## Uncharacterized protein (CTHT_0022920) in Chaetomium thermophilum [G0S4I2]

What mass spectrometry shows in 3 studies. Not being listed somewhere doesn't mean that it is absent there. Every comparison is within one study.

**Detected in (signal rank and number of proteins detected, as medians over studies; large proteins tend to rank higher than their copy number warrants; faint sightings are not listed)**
  mycelium — rank 230 of 3700 (1 study)
  cultured cells — rank 1400 of 5000 (1 study)

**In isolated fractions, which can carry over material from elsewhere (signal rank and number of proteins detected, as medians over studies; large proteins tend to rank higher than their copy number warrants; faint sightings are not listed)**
  cultured cells, high-molecular-weight SEC fractions — rank 890 of 3000 (1 study)